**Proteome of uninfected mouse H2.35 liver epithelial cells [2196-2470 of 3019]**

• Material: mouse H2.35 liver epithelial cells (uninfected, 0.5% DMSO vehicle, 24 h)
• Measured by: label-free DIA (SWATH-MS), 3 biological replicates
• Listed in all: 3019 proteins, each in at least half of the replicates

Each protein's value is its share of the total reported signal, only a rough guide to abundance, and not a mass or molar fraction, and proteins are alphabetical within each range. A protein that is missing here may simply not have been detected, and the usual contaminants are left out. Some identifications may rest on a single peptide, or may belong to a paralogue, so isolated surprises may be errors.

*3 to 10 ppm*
symbol	name
Abcb8	Mitochondrial potassium channel ATP-binding subunit
Actn1	Alpha-actinin-1
Adam10	Disintegrin and metalloproteinase domain-containing protein 10
Add2	Beta-adducin
Agpat2	1-acyl-sn-glycerol-3-phosphate acyltransferase beta
Aifm2	Ferroptosis suppressor protein 1
Akap10	A-kinase anchor protein 10, mitochondrial
Akr1c12	Aldo-keto reductase a
Aldh1a1	Aldehyde dehydrogenase 1A1
Amacr	Alpha-methylacyl-CoA racemase
Anapc1	Anaphase-promoting complex subunit 1
Anapc4	Anaphase-promoting complex subunit 4
Ap3s1	AP-3 complex subunit sigma-1
Armc6	Armadillo repeat-containing protein 6
Armh3	Armadillo-like helical domain-containing protein 3
Aspscr1	Tether containing UBX domain for GLUT4
Atn1	Atrophin-1
Atxn2l	Ataxin-2-like protein
Atxn7l3b	Ataxin-7-like protein 3B
Babam2	BRISC and BRCA1-A complex member 2
Bag5	BAG family molecular chaperone regulator 5
Bcl10	B-cell lymphoma/leukemia 10
Bclaf1	Bcl-2-associated transcription factor 1
Bicd2	Protein bicaudal D homolog 2
Bloc1s3	Biogenesis of lysosome-related organelles complex 1 subunit 3
Bloc1s5	Biogenesis of lysosome-related organelles complex 1 subunit 5
Bmp2k	BMP-2-inducible protein kinase
Brcc3	Lys-63-specific deubiquitinase BRCC36
Bst2	Bone marrow stromal antigen 2
Btaf1	B-TFIID TATA-box-binding protein-associated factor 1
Carnmt1	Carnosine N-methyltransferase
Casc3	Protein CASC3
Cbx8	Chromobox protein homolog 8
Cdc42se2	CDC42 small effector protein 2
Cdk5rap2	CDK5 regulatory subunit-associated protein 2
Cdkn2a	Cyclin-dependent kinase inhibitor 2A
Cebpz	CCAAT/enhancer-binding protein zeta
Cenpc	Centromere protein C
Chd1l	Chromodomain-helicase-DNA-binding protein 1-like
Chd8	Chromodomain-helicase-DNA-binding protein 8
Chordc1	Cysteine and histidine-rich domain-containing protein 1
Ciao1	Probable cytosolic iron-sulfur protein assembly protein CIAO1
Cnot11	CCR4-NOT transcription complex subunit 11
Cnot7	CCR4-NOT transcription complex subunit 7
Cnpy2	Protein canopy homolog 2
Cog1	Conserved oligomeric Golgi complex subunit 1
Cog3	Conserved oligomeric Golgi complex subunit 3
Cog8	Conserved oligomeric Golgi complex subunit 8
Commd7	COMM domain-containing protein 7
Cops7b	COP9 signalosome complex subunit 7b
Creld1	Protein disulfide isomerase Creld1
Cript	Cysteine-rich PDZ-binding protein
Crlf3	Cytokine receptor-like factor 3
Csde1	Cold shock domain-containing protein E1
Csnk1d	Casein kinase I isoform delta
Ctdp1	RNA polymerase II subunit A C-terminal domain phosphatase
Cul4a	Cullin-4A
Cwf19l1	CWF19-like protein 1
Cyrib	CYFIP-related Rac1 interactor B
D17h6s53e	Uncharacterized protein C6orf47 homolog
Dars2	Aspartate--tRNA ligase, mitochondrial
Ddx28	Probable ATP-dependent RNA helicase DDX28
Ddx31	ATP-dependent DNA helicase DDX31
Derpc	Decreased expression in renal and prostate cancer protein
Dffa	DNA fragmentation factor subunit alpha
Dgat1	Diacylglycerol O-acyltransferase 1
Dhx16	RNA helicase
Dip2b	Disco-interacting protein 2 homolog B
Dis3l2	DIS3-like exonuclease 2
Dok1	Docking protein 1
Dph6	Diphthine--ammonia ligase
Dpm3	Dolichol-phosphate mannosyltransferase subunit 3
Dsn1	Kinetochore-associated protein DSN1 homolog
Dusp9	Dual specificity protein phosphatase
Ehbp1	EH domain-binding protein 1
Eif4ebp2	Eukaryotic translation initiation factor 4E-binding protein 2
Eif5	Eukaryotic translation initiation factor 5
Eloa	Elongin-A
Enoph1	Enolase-phosphatase E1
Ep400	E1A-binding protein p400
Epn1	Epsin-1
Epn3	Epsin-3
Erlin2	Erlin-2
Exosc3	Exosome complex component RRP40
Fam20b	Glycosaminoglycan xylosylkinase
Fbxo30	F-box only protein 30
Fignl1	Fidgetin-like protein 1
Frk	Tyrosine-protein kinase FRK
Ftl1	Ferritin light chain 1
Fto	Alpha-ketoglutarate-dependent dioxygenase FTO
Gabarapl2	Gamma-aminobutyric acid receptor-associated protein-like 2
Gemin4	Gem (Nuclear organelle) associated protein 4
Ggcx	Vitamin K-dependent gamma-carboxylase
Ghitm	Growth hormone-inducible transmembrane protein
Gins3	DNA replication complex GINS protein PSF3
Gle1	mRNA export factor GLE1
Gm50478	Predicted gene, 50478
Gpatch8	G patch domain-containing protein 8
Grb7	Growth factor receptor-bound protein 7
Haus3	HAUS augmin-like complex subunit 3
Haus7	HAUS augmin-like complex subunit 7
Hdhd3	Haloacid dehalogenase-like hydrolase domain-containing protein 3
Helb	DNA helicase B
Hid1	Protein HID1
Hkdc1	Hexokinase HKDC1
Hmmr	Hyaluronan mediated motility receptor
Hpcal1	Hippocalcin-like protein 1
Inpp1	Inositol polyphosphate 1-phosphatase
Inppl1	Phosphatidylinositol 3,4,5-trisphosphate 5-phosphatase 2
Iqcb1	IQ calmodulin-binding motif-containing protein 1
Ireb2	Iron-responsive element-binding protein 2
Irs2	Insulin receptor substrate 2
Isy1	Pre-mRNA-splicing factor ISY1 homolog
Junb	Transcription factor JunB
Jund	Transcription factor JunD
Kif15	Kinesin-like protein KIF15
Kif3b	Kinesin-like protein KIF3B
Kifap3	Kinesin-associated protein 3
Kifbp	KIF-binding protein
Klhl22	Kelch-like protein 22
Klhl9	Kelch-like protein 9
Lactb	Serine beta-lactamase-like protein LACTB, mitochondrial
Lamc1	Laminin subunit gamma-1
Lancl1	Glutathione S-transferase LANCL1
Lemd2	LEM domain-containing protein 2
Limd2	LIM domain-containing protein 2
Llph	Protein LLP homolog
Lpcat4	Lysophospholipid acyltransferase LPCAT4
LRWD1	Leucine-rich repeat and WD repeat-containing protein 1
Lsm12	Protein LSM12
Maea	E3 ubiquitin-protein transferase MAEA
Maged1	Melanoma-associated antigen D1
Maip1	m-AAA protease-interacting protein 1, mitochondrial
Man1a2	Mannosyl-oligosaccharide 1,2-alpha-mannosidase IB
Man1b1	Endoplasmic reticulum mannosyl-oligosaccharide 1,2-alpha-mannosidase
Man2b2	Epididymis-specific alpha-mannosidase
Map1s	Microtubule-associated protein 1S
Map2k3	Dual specificity mitogen-activated protein kinase kinase 3
Mapk9	Mitogen-activated protein kinase 9
Me1	NADP-dependent malic enzyme
Med17	Mediator of RNA polymerase II transcription subunit 17
Mid1ip1	Mid1-interacting protein 1
Minpp1	Multiple inositol polyphosphate phosphatase 1
Mlf2	Myeloid leukemia factor 2
Mlh1	DNA mismatch repair protein Mlh1
Mms19	MMS19 nucleotide excision repair protein homolog
Mnat1	CDK-activating kinase assembly factor MAT1
Mnd1	Meiotic nuclear division protein 1 homolog
Mri1	Methylthioribose-1-phosphate isomerase
Mrpl32	Large ribosomal subunit protein bL32m
Mrpl4	Large ribosomal subunit protein uL4m
Mrpl9	Large ribosomal subunit protein bL9m
Mrps18b	Small ribosomal subunit protein mS40
Mtfr1l	Mitochondrial fission regulator 1-like
Mtrf1l	Peptide chain release factor 1-like, mitochondrial
Naprt	Nicotinate phosphoribosyltransferase
Ndc1	Nucleoporin NDC1
Ndufaf7	Protein arginine methyltransferase NDUFAF7, mitochondrial
Nip7	60S ribosome subunit biogenesis protein NIP7 homolog
Npc1	NPC intracellular cholesterol transporter 1
Npepl1	Probable aminopeptidase NPEPL1
Nsmce3	Non-structural maintenance of chromosomes element 3 homolog
Nsun4	5-cytosine rRNA methyltransferase NSUN4
Nt5c3b	7-methylguanosine phosphate-specific 5'-nucleotidase
Ntmt1	N-terminal Xaa-Pro-Lys N-methyltransferase 1
Nudt16l1	Tudor-interacting repair regulator protein
Ogfod3	2-oxoglutarate and iron-dependent oxygenase domain-containing protein 3
Opa3	Optic atrophy 3 protein homolog
Ormdl2	ORM1-like protein 2
Os9	Protein OS-9
Otud7b	OTU domain-containing protein 7B
Paxip1	PAX-interacting protein 1
Pdzd8	PDZ domain-containing protein 8
Pgam5	Serine/threonine-protein phosphatase PGAM5, mitochondrial
Phactr4	Phosphatase and actin regulator 4
Pi4k2a	Phosphatidylinositol 4-kinase type 2-alpha
Pitpnm1	Membrane-associated phosphatidylinositol transfer protein 1
Plk1	Serine/threonine-protein kinase PLK1
Poglut2	Protein O-glucosyltransferase 2
Pop4	Ribonuclease P protein subunit p29
Ppil4	Peptidyl-prolyl cis-trans isomerase-like 4
Ppp2r2a	Serine/threonine-protein phosphatase 2A 55 kDa regulatory subunit B alpha isoform
Ppp6r1	Serine/threonine-protein phosphatase 6 regulatory subunit 1
Prkca	Protein kinase C
Ptp4a2	Protein tyrosine phosphatase type IVA 2
Ptpn14	Tyrosine-protein phosphatase non-receptor type 14
Ptrhd1	Putative peptidyl-tRNA hydrolase PTRHD1
Pus10	tRNA pseudouridine synthase Pus10
Qrsl1	Glutamyl-tRNA(Gln) amidotransferase subunit A, mitochondrial
Rab33b	Ras-related protein Rab-33B
Rab4a	Ras-related protein Rab-4A
Rabgef1	Rab5 GDP/GTP exchange factor
Rbl1	Retinoblastoma-like protein 1
Rbm5	RNA-binding protein 5
Rbm7	RNA-binding protein 7
Rdh14	Retinol dehydrogenase 14
Rilpl1	RILP-like protein 1
Rnf114	E3 ubiquitin-protein ligase RNF114
Rnf20	E3 ubiquitin-protein ligase BRE1A
Rnpep	Aminopeptidase B
Rpl37a	Large ribosomal subunit protein eL43
Rprd1a	Regulation of nuclear pre-mRNA domain-containing protein 1A
Rragc	Ras-related GTP-binding protein C
Sars2	Serine--tRNA ligase, mitochondrial
Scarb1	Scavenger receptor class B member 1
Sdsl	Serine dehydratase-like
Serbp1	SERPINE1 mRNA-binding protein 1
Serpinb9b	R86
Sfxn3	Sideroflexin-3
Sh2b1	SH2B adapter protein 1
Skic2	Superkiller complex protein 2
Skic3	Superkiller complex protein 3
Slc25a17	Peroxisomal membrane protein PMP34
Slc6a6	Sodium- and chloride-dependent taurine transporter
Slfn9	Schlafen family member 9
Smc6	Structural maintenance of chromosomes protein 6
Snapin	SNARE-associated protein Snapin
Snrpb2	U2 small nuclear ribonucleoprotein B''
Snx4	Sorting nexin-4
Soat1	Sterol O-acyltransferase 1
Sp3	Transcription factor Sp3
Spin1	Spindlin-1
Spout1	28S rRNA (uridine-N(3))-methyltransferase
Sppl2a	Signal peptide peptidase-like 2A
Srp72	Signal recognition particle subunit SRP72
Srp9	Signal recognition particle 9 kDa protein
Srpk1	SRSF protein kinase 1
Stat3	Signal transducer and activator of transcription 3
Steep1	STING ER exit protein
Stk4	Serine/threonine-protein kinase 4
Sun1	SUN domain-containing protein 1
Syne3	Nesprin-3
Tbc1d10b	TBC1 domain family member 10B
Tbc1d22a	TBC1 domain family member 22A
Tbc1d8b	TBC1 domain family member 8B
Tfb1m	Dimethyladenosine transferase 1, mitochondrial
Thrap3	Thyroid hormone receptor-associated protein 3
Timm17b	Mitochondrial import inner membrane translocase subunit Tim17-B
Timm8a1	Mitochondrial import inner membrane translocase subunit Tim8 A
Tk1	Thymidine kinase, cytosolic
Tmem165	Putative divalent cation/proton antiporter TMEM165
Tor1a	Torsin-1A
Tox4	TOX high mobility group box family member 4
Trim32	E3 ubiquitin-protein ligase TRIM32
Trmu	Mitochondrial tRNA-specific 2-thiouridylase 1
Tspan31	Tetraspanin-31
Tspo	Translocator protein
Ttf2	Transcription termination factor 2
Txndc15	Thioredoxin domain-containing protein 15
Txnl4a	Thioredoxin-like protein 4A
Ube2q1	Ubiquitin-conjugating enzyme E2 Q1
Ubl7	Ubiquitin-like protein 7
Ubr1	E3 ubiquitin-protein ligase UBR1
Uevld	Ubiquitin-conjugating enzyme E2 variant 3
Ugt1a6	UDP-glucuronosyltransferase 1A6
Unk	RING finger protein unkempt homolog
Upf3b	UPF3 regulator of nonsense transcripts homolog B (yeast)
Urm1	Ubiquitin-related modifier 1
Usp9y	Ubiquitin carboxyl-terminal hydrolase 9Y
Uxs1	UDP-glucuronic acid decarboxylase 1
Vps13c	Intermembrane lipid transfer protein VPS13C
Vps39	Vam6/Vps39-like protein
Vps52	Vacuolar protein sorting-associated protein 52 homolog
Wasf1	Actin-binding protein WASF1
Wdr77	Methylosome protein WDR77
Wipf2	WAS/WASL-interacting protein family member 2
Yars2	Tyrosine--tRNA ligase, mitochondrial
Ythdf2	YTH domain-containing family protein 2
Zcrb1	Zinc finger CCHC-type and RNA-binding motif-containing protein 1
Zdhhc5	Palmitoyltransferase ZDHHC5
Zmat2	Zinc finger matrin-type protein 2
Znf280c	Zinc finger protein 280C
Znf281	Zinc finger protein 281
Znf598	E3 ubiquitin-protein ligase ZNF598
Znf830	Zinc finger protein 830